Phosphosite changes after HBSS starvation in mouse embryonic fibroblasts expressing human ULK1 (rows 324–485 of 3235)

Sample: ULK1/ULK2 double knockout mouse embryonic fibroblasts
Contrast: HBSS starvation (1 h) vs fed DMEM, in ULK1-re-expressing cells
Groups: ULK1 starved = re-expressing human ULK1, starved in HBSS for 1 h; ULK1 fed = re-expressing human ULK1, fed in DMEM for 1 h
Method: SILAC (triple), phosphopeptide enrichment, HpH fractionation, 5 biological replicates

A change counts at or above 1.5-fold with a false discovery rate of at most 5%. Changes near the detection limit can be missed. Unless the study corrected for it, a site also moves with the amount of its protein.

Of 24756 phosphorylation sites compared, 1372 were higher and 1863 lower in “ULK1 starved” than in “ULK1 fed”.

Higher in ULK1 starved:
Mitochondrial 10-formyltetrahydrofolate dehydrogenase (Aldh1l2 T213) [Q8K009]  2.6-fold, 5/5 agree
RalBP1-associated Eps domain-containing protein 1 (Reps1 S539) [O54916]  2.6-fold, 5/5 agree
Eukaryotic translation initiation factor 4E-binding protein 1 (Eif4ebp1 T69) [Q60876]  2.6-fold, 5/5 agree
Ras association (RalGDS/AF-6) and pleckstrin homology domains 1 (Raph1 S54) [F2Z3U3]  2.6-fold, 3/3 agree
Microtubule-associated protein 1B (Map1b T1277) [P14873]  2.6-fold, 5/5 agree
Treacle protein (Tcof1 S1071) [O08784]  2.6-fold, 5/5 agree
Zinc finger protein with KRAB and SCAN domains 3 (Zkscan3 S179) [Q91VW9]  2.6-fold, 2/2 agree
Protein SGT1 homolog (Sugt1 S292) [Q9CX34]  2.6-fold, 5/5 agree
Microtubule-associated protein 1B (Map1b S1422) [P14873]  2.6-fold, 5/5 agree
Ran-binding protein 10 (Ranbp10 S490) [Q6VN19]  2.6-fold, 5/5 agree
Protein timeless homolog (Timeless S1070) [Q9R1X4]  2.6-fold, 3/3 agree
Protein Jade-1 (Jade1 S392) [Q6ZPI0]  2.6-fold, 4/4 agree
Microtubule-associated protein 1B (Map1b S1438) [P14873]  2.6-fold, 5/5 agree
Microtubule-associated protein 1A (Map1a S2226) [Q9QYR6]  2.6-fold, 4/4 agree
Transmembrane protein 154 (Tmem154 S113) [Q8C4Q9]  2.6-fold, 3/3 agree
Rho GTPase-activating protein 31 (Arhgap31 S1055) [A6X8Z5]  2.5-fold, 3/3 agree
Histone chaperone ASF1A (Asf1a S175) [Q9CQE6]  2.5-fold, 3/3 agree
Protein prune homolog 2 (Prune2 S2850) [Q52KR3]  2.5-fold, 4/4 agree
Kinesin-like protein KIF21B (Kif21b S1217) [Q9QXL1]  2.5-fold, 5/5 agree
Protein-L-isoaspartate O-methyltransferase domain-containing protein 2 (Pcmtd2 S304) [Q8BHD8]  2.5-fold, 3/3 agree
Myelin regulatory factor-like protein (Myrfl S132) [Q3UN70]  2.5-fold, 2/2 agree
Chromodomain-helicase-DNA-binding protein 8 (Chd8 S2520) [Q09XV5]  2.5-fold, 5/5 agree
Eukaryotic translation initiation factor 4 gamma 1 (Eif4g1 S1096) [Q6NZJ6]  2.5-fold, 5/5 agree
Microtubule-associated protein 1B (Map1b S1789) [P14873]  2.5-fold, 5/5 agree
Protein EFR3 homolog A (Efr3a S360) [Q8BG67]  2.5-fold, 2/2 agree
HECT-type E3 ubiquitin transferase (Herc1 S2576) [E9PZP8]  2.5-fold, 2/2 agree
Microtubule-associated protein 1B (Map1b S2267) [P14873]  2.5-fold, 5/5 agree
Microtubule-associated protein 1B (Map1b S1013) [P14873]  2.5-fold, 4/4 agree
Elongation factor 1-beta (Eef1b S128) [O70251]  2.5-fold, 2/2 agree
Extended synaptotagmin-1 (Esyt1 S314) [Q3U7R1]  2.5-fold, 5/5 agree
Microtubule-associated protein 1B (Map1b S992) [P14873]  2.5-fold, 5/5 agree
Transcription elongation factor A protein 1 (Tcea1 S96) [P10711]  2.5-fold, 4/4 agree
Microtubule-associated protein 1B (Map1b S1371) [P14873]  2.5-fold, 5/5 agree
Filamin-A (Flna S1084) [Q8BTM8]  2.5-fold, 5/5 agree
Discoidin, CUB and LCCL domain-containing protein 2 (Dcbld2 S601) [Q91ZV3]  2.5-fold, 2/2 agree
La-related protein 1 (Larp1 S557) [Q6ZQ58]  2.5-fold, 4/4 agree
Flap endonuclease GEN homolog 1 (Gen1 S795) [Q8BMI4]  2.5-fold, 4/4 agree
Calcineurin-binding protein cabin-1 (Cabin1 S1439) [G3X8Q1]  2.5-fold, 5/5 agree
Nestin (Nes S963) [Q6P5H2]  2.5-fold, 5/5 agree
Phosphatase and actin regulator 4 (Phactr4 T109) [Q501J7]  2.5-fold, 5/5 agree
General transcription factor 3C polypeptide 2 (Gtf3c2 S163) [Q8BL74]  2.5-fold, 5/5 agree
Microtubule-associated protein 1B (Map1b S1814) [P14873]  2.5-fold, 4/4 agree
Eukaryotic elongation factor 2 kinase (Eef2k S469) [O08796]  2.5-fold, 3/3 agree
Transcription factor E3 (Tfe3 S557) [Q64092]  2.5-fold, 5/5 agree
Nuclear pore complex protein Nup98-Nup96 (Nup98 S997) [Q6PFD9]  2.5-fold, 2/2 agree
Serine hydroxymethyltransferase, mitochondrial (Shmt2 T420) [Q9CZN7]  2.5-fold, 5/5 agree
Wolframin (Wfs1 S71) [P56695]  2.5-fold, 2/2 agree
Protein prune homolog 2 (Prune2 S1450) [Q52KR3]  2.5-fold, 5/5 agree
Treacle protein (Tcof1 S142) [O08784]  2.5-fold, 5/5 agree
Nestin (Nes S169) [Q6P5H2]  2.4-fold, 5/5 agree
Junction plakoglobin (Jup S665) [Q02257]  2.4-fold, 5/5 agree
Palmitoyltransferase ZDHHC5 (Zdhhc5 S296) [Q8VDZ4]  2.4-fold, 4/4 agree
Kinesin-like protein KIF21B (Kif21b S1168) [Q9QXL1]  2.4-fold, 5/5 agree
Apoptotic chromatin condensation inducer in the nucleus (Acin1 S387) [Q9JIX8]  2.4-fold, 5/5 agree
E3 ubiquitin-protein ligase HUWE1 (Huwe1 S2362) [Q7TMY8]  2.4-fold, 5/5 agree
Melanoma inhibitory activity protein 2 (Mia2 S1143) [Q91ZV0]  2.4-fold, 5/5 agree
Microtubule-associated protein 1B (Map1b S1293) [P14873]  2.4-fold, 5/5 agree
Protein numb homolog (Numb S427) [Q9QZS3]  2.4-fold, 2/2 agree
Clustered mitochondria protein homolog (Cluh S1300) [Q5SW19]  2.4-fold, 5/5 agree
Potassium channel tetramerisation domain containing 17 (Kctd17 S212) [E0CYQ0]  2.4-fold, 2/2 agree
Metal transporter CNNM4 (Cnnm4 S659) [Q69ZF7]  2.4-fold, 5/5 agree
INO80 complex subunit D (Ino80d S227) [Q66JY2]  2.4-fold, 4/4 agree
Transcriptional coactivator YAP1 (Yap1 S90) [P46938]  2.4-fold, 5/5 agree
Melanoma-associated antigen D1 (Maged2 S264) [Q9ER67]  2.4-fold, 3/3 agree
G protein-regulated inducer of neurite outgrowth 3 (Gprin3 S577) [Q8BWS5]  2.4-fold, 4/4 agree
Transcription elongation factor SPT5 (Supt5h S664) [O55201]  2.4-fold, 5/5 agree
Treacle protein (Tcof1 S1301) [O08784]  2.4-fold, 4/4 agree
THO complex subunit 2 (Thoc2 T1289) [B1AZI6]  2.4-fold, 4/4 agree
Frizzled-6 (Fzd6 S519) [Q61089]  2.4-fold, 5/5 agree
Telomere-associated protein RIF1 (Rif1 S1416) [Q6PR54]  2.4-fold, 2/2 agree
Zinc finger homeobox protein 4 (Zfhx4 S45) [Q9JJN2]  2.4-fold, 5/5 agree
Elongation factor 1-delta (Eef1d S133) [P57776]  2.4-fold, 5/5 agree
Microtubule-actin cross-linking factor 1, isoforms 6/7 (Macf1 S171) [Q69ZZ9]  2.4-fold, 4/4 agree
Myocyte-specific enhancer factor 2D (Mef2d S231) [Q63943]  2.4-fold, 5/5 agree
Actin-binding LIM protein 1 (Ablim1 S789) [Q8K4G5]  2.4-fold, 5/5 agree
Microtubule-associated protein 1B (Map1b S1616) [P14873]  2.4-fold, 5/5 agree
Nestin (Nes S819) [Q6P5H2]  2.4-fold, 5/5 agree
Microtubule-associated protein 1B (Map1b S1649) [P14873]  2.4-fold, 5/5 agree
PC4 and SFRS1-interacting protein (Psip1 S102) [Q99JF8]  2.4-fold, 5/5 agree
MICAL-like protein 1 (Micall1 S496) [Q8BGT6]  2.4-fold, 5/5 agree
Microtubule-associated protein 1B (Map1b S1307) [P14873]  2.4-fold, 5/5 agree

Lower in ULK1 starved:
ATPase WRNIP1 (Wrnip1 S75) [Q91XU0]  4-fold, 5/5 agree
Peroxisome proliferator-activated receptor gamma coactivator-related protein 1 (Pprc1 S1059) [Q6NZN1]  3.9-fold, 5/5 agree
Tensin-1 (Tns1 S1054) [E9Q0S6]  3.9-fold, 4/4 agree
GATOR1 complex protein DEPDC5 (Depdc5 S579) [P61460]  3.9-fold, 5/5 agree
Glycogen synthase kinase-3 beta (Gsk3b S9) [Q9WV60]  3.9-fold, 5/5 agree
Ran-binding protein 3 (Ranbp3 S58) [Q9CT10]  3.9-fold, 5/5 agree
AHNAK nucleoprotein (Ahnak T423) [E9Q616]  3.9-fold, 5/5 agree
Protein NDRG2 (Ndrg2 S350) [Q9QYG0]  3.9-fold, 5/5 agree
Methyl-CpG-binding domain protein 3 (Mbd3 S86) [Q9Z2D8]  3.9-fold, 4/4 agree
Krueppel-like factor 10 (Klf10 S248) [O89091]  3.9-fold, 5/5 agree
Zinc finger ZZ-type and EF-hand domain-containing protein 1 (Zzef1 S1535) [Q5SSH7]  3.9-fold, 5/5 agree
BTB/POZ domain-containing protein KCTD12 (Kctd12 S202) [Q6WVG3]  3.8-fold, 5/5 agree
Osteopontin (Spp1 T170) [P10923]  3.8-fold, 2/2 agree
Protein NDRG1 (Ndrg1 T375) [Q62433]  3.8-fold, 4/4 agree
Apoptotic chromatin condensation inducer in the nucleus (Acin1 S1103) [Q9JIX8]  3.8-fold, 2/2 agree
Zinc finger E-box-binding homeobox 2 (Zeb2 T782 and/or S784) [Q9R0G7]  3.8-fold, 3/3 agree
Arginine/serine-rich protein PNISR (Pnisr S290) [A2AJT4]  3.8-fold, 5/5 agree
SH3 domain-binding protein 5 (Sh3bp5 S424) [Q9Z131]  3.8-fold, 2/2 agree
Zinc finger protein 395 (Zfp395 S444) [E9Q5N9]  3.8-fold, 5/5 agree
Fibroblast growth factor receptor substrate 2 (Frs2 T463) [Q8C180]  3.8-fold, 2/2 agree
AP-4 complex accessory subunit RUSC2 (Rusc2 S770) [Q80U22]  3.8-fold, 3/3 agree
Myocardin-related transcription factor B (Mrtfb S66) [P59759]  3.8-fold, 5/5 agree
Oncostatin-M-specific receptor subunit beta (Osmr S902) [O70458]  3.7-fold, 3/3 agree
Mitotic deacetylase associated SANT domain protein (Mideas S456) [E9Q2I4]  3.7-fold, 5/5 agree
Epidermal growth factor receptor kinase substrate 8 (Eps8 S684) [Q08509]  3.7-fold, 5/5 agree
Transcription factor JunB (Junb T252) [P09450]  3.7-fold, 5/5 agree
Methyl-CpG-binding domain protein 3 (Mbd3 S85) [Q9Z2D8]  3.7-fold, 5/5 agree
Protein TANC1 (Tanc1 S129) [Q0VGY8]  3.7-fold, 3/3 agree
Chromodomain-helicase-DNA-binding protein 8 (Chd8 S2040) [Q09XV5]  3.7-fold, 5/5 agree
Treslin (Ticrr S830) [Q8BQ33]  3.7-fold, 2/2 agree
Serine/threonine-protein kinase Chk1 (Chek1 S280) [O35280]  3.7-fold, 5/5 agree
Histone-lysine N-methyltransferase EHMT2 (Ehmt2 S285) [Q9Z148]  3.7-fold, 5/5 agree
SPT3, SAGA and STAGA complex component (Supt3 S318) [B0QZW4]  3.7-fold, 5/5 agree
Transcription factor JunB (Junb S256) [P09450]  3.6-fold, 5/5 agree
Rho GTPase-activating protein 29 (Arhgap29 S1040) [Q8CGF1]  3.6-fold, 5/5 agree
Cytoplasmic dynein 1 intermediate chain 1 (Dync1i1 S80) [O88485]  3.6-fold, 2/2 agree
Zinc finger CCCH domain-containing protein 14 (Zc3h14 S309) [Q8BJ05]  3.6-fold, 2/2 agree
Ankycorbin (Rai14 T297) [Q9EP71]  3.6-fold, 4/4 agree
Nucleolar protein 56 (Nop56 S554) [Q9D6Z1]  3.6-fold, 5/5 agree
PH-interacting protein (Phip T1746) [Q8VDD9]  3.6-fold, 4/4 agree
GRB2-associated-binding protein 1 (Gab1 S552) [Q9QYY0]  3.6-fold, 5/5 agree
Vinexin (Sorbs3 S669) [Q9R1Z8]  3.6-fold, 5/5 agree
SR-related CTD-associated factor 11 (Scaf11 S1187) [E9PZM7]  3.6-fold, 3/3 agree
Ubiquitin carboxyl-terminal hydrolase 37 (Usp37 S212) [Q8C0R0]  3.6-fold, 5/5 agree
AHNAK nucleoprotein (Ahnak S4890) [E9Q616]  3.6-fold, 5/5 agree
Bcl-2-like protein 11 (Bcl2l11 S73) [O54918]  3.6-fold, 3/3 agree
Insulin receptor substrate 2 (Irs2 S1266) [P81122]  3.6-fold, 2/2 agree
FACT complex subunit SSRP1 (Ssrp1 S667) [Q08943]  3.6-fold, 4/4 agree
Protein ARK2N (Ark2n S147) [Q8BH50]  3.5-fold, 3/3 agree
Cell division cycle-associated protein 7 (Cdca7 S225) [Q9D0M2]  3.5-fold, 5/5 agree
PAX-interacting protein 1 (Paxip1 S223) [Q6NZQ4]  3.5-fold, 4/4 agree
Jupiter microtubule associated homolog 2 (Jpt2 S97) [Q6PGH2]  3.5-fold, 5/5 agree
DENN domain-containing protein 4C (Dennd4c S1221) [A6H8H2]  3.5-fold, 5/5 agree
NHS-like protein 2 (Nhsl2 S800) [B1AXH1]  3.5-fold, 2/2 agree
17S U2 SnRNP complex component HTATSF1 (Htatsf1 T109) [Q8BGC0]  3.5-fold, 4/4 agree
PDZ and LIM domain protein 4 (Pdlim4 S134) [P70271]  3.5-fold, 4/4 agree
ADP-ribosylation factor-binding protein GGA2 (Gga2 S235) [Q6P5E6]  3.5-fold, 4/4 agree
Circadian-associated transcriptional repressor (Ciart S58) [Q3TQ03]  3.5-fold, 3/3 agree
Protein PAT1 homolog 1 (Patl1 T194) [Q3TC46]  3.5-fold, 5/5 agree
PHD and RING finger domain-containing protein 1 (Phrf1 S1043) [A6H619]  3.5-fold, 4/4 agree
Osteopontin (Spp1 S234) [P10923]  3.5-fold, 4/4 agree
Osteopontin (Spp1 S228) [P10923]  3.5-fold, 5/5 agree
MKI67 FHA domain-interacting nucleolar phosphoprotein (Nifk T299) [Q91VE6]  3.5-fold, 3/3 agree
Cdc42 effector protein 3 (Cdc42ep3 S191) [Q9CQC5]  3.5-fold, 3/3 agree
Rho GTPase-activating protein 32 (Arhgap32 S709) [Q811P8]  3.5-fold, 2/2 agree
Polyhomeotic-like protein 3 (Phc3 S840) [Q8CHP6]  3.5-fold, 4/4 agree
E3 ubiquitin-protein ligase TRIM33 (Trim33 S1134) [Q99PP7]  3.5-fold, 5/5 agree
Growth factor receptor-bound protein 10 (Grb10 S58) [Q60760]  3.4-fold, 3/3 agree
Heterogeneous nuclear ribonucleoprotein A1 (Hnrnpa1 S199) [P49312]  3.4-fold, 4/4 agree
Paired amphipathic helix protein Sin3a (Sin3a S431) [Q60520]  3.4-fold, 4/4 agree
ETS domain-containing transcription factor ERF (Erf T529) [P70459]  3.4-fold, 4/4 agree
Dual specificity mitogen-activated protein kinase kinase 4 (Map2k4 S78) [P47809]  3.4-fold, 5/5 agree
Trinucleotide repeat-containing gene 18 protein (Tnrc18 S2681) [Q80WC3]  3.4-fold, 5/5 agree
mRNA decay activator protein ZFP36L2 (Zfp36l2 S127) [P23949]  3.4-fold, 4/4 agree
Disintegrin and metalloproteinase domain-containing protein 12 (Adam12 S848) [Q61824]  3.4-fold, 5/5 agree
AT-rich interactive domain-containing protein 4B (Arid4b S830) [A2CG63]  3.4-fold, 2/2 agree
Leucine-rich repeat-containing protein 41 (Lrrc41 S276) [Q8K1C9]  3.4-fold, 4/4 agree
ATPase MORC2A (Morc2a S737) [Q69ZX6]  3.4-fold, 4/4 agree
Zinc finger CCCH domain-containing protein 11A (Zc3h11a S743) [Q6NZF1]  3.4-fold, 5/5 agree
Inactive tyrosine-protein kinase PRAG1 (Prag1 S720) [Q571I4]  3.4-fold, 4/4 agree
Tyrosine-protein phosphatase non-receptor type 21 (Ptpn21 S658) [Q62136]  3.4-fold, 4/4 agree